**GTP-binding nuclear protein Ran (1700009N14Rik), Mus musculus**

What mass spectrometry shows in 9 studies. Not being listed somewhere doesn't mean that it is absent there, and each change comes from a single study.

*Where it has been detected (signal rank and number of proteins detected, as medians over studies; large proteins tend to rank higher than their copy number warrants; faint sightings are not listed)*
• testis [#810 of 5100 (4 studies, 120 to 4600)]
• Renca cells [#480 of 920 (1 study)]
• posterior presomitic mesoderm [#5200 of 7800 (1 study)]
• anterior presomitic mesoderm [#5100 of 7500 (1 study)]
• somites [#5200 of 7500 (1 study)]

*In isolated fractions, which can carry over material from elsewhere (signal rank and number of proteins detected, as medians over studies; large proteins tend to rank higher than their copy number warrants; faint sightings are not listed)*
• cultured cancer cell lines, extracellular vesicles [#110 of 1400 (1 study)]
• liver, extracellular matrix [#560 of 2800 (1 study)]

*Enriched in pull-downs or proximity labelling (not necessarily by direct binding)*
• EGFP-Fis1 pull-down vs EGFP-OMP25 pull-down [anti-GFP pull-downs from mouse fibroblasts expressing EGFP-tagged bait]: quantified only in Fis1 bait (n=3)